YHL008C Uncharacterized transporter YHL008C, Saccharomyces cerevisiae

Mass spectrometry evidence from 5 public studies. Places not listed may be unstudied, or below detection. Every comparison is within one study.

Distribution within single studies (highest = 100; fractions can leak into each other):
- fractions of cultured cells: ER membranes, Rtn1 immunoisolation 100, carbonate-washed membranes 28, crude membranes 15, whole 8

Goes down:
- desiccated and rehydrated soluble fraction vs total lysate [clarified lysate of Saccharomyces cerevisiae BY4742 cells from log-phase culture]: quantified only in total lysate (n=3)

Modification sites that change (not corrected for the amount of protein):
- S290 phosphorylation (P38750): nitrogen starvation vs exponential growth, wild type [Saccharomyces cerevisiae wild-type cells grown in synthetic dextrose complete medium]: 2-fold lower (n=6)
- S506 phosphorylation (P38750): rapamycin for 1 h vs untreated, in npr1 deletion cells [Saccharomyces cerevisiae cells grown in synthetic dextrose complete medium]: 1.9-fold lower (n=3)
- S507 phosphorylation (P38750): rapamycin for 1 h vs untreated, in npr1 deletion cells [Saccharomyces cerevisiae cells grown in synthetic dextrose complete medium]: 1.7-fold higher (n=3)
- S546 phosphorylation (P38750): nitrogen starvation vs exponential growth, wild type [Saccharomyces cerevisiae wild-type cells grown in synthetic dextrose complete medium]: 1.6-fold lower (n=6)
- S557 phosphorylation (P38750): starvation vs exponential growth [Saccharomyces cerevisiae BY4741 cells]: 8.2-fold lower (n=2)
- T305 phosphorylation (P38750): starvation vs exponential growth [Saccharomyces cerevisiae BY4741 cells]: 2.7-fold lower (n=2)
- T315 phosphorylation (P38750): nitrogen starvation vs exponential growth, wild type [Saccharomyces cerevisiae wild-type cells grown in synthetic dextrose complete medium]: 2-fold lower (n=6)
- T426 phosphorylation (P38750): starvation vs exponential growth [Saccharomyces cerevisiae BY4741 cells]: 7.8-fold lower (n=2)
- T511 phosphorylation (P38750): rapamycin for 1 h vs untreated, in npr1 deletion cells [Saccharomyces cerevisiae cells grown in synthetic dextrose complete medium]: 2.3-fold higher (n=3)